## Gallus gallus KIF21B (Kinesin family member 21B) [A0A1D5P7H9]

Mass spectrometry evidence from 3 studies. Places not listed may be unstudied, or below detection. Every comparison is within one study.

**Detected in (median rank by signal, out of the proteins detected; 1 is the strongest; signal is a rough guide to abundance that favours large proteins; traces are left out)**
  brain [#1400 of 6300 (1 study)]
  bursa of Fabricius (Gallus gallus with Reticuloendotheliosis virus) [#1900 of 5600 (1 study)]
  midbrain [#3000 of 5800 (1 study)]